Bos taurus Peroxisomal biogenesis factor 3 (PEX3)

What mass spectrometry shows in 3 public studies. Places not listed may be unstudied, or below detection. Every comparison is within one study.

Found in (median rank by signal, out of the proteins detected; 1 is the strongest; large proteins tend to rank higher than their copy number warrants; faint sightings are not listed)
4-6 cell embryo | rank 1000 of 1600 (1 study)
embryo | rank 1200 of 1700 (1 study)
myoblasts | rank 2400 of 4800 (1 study)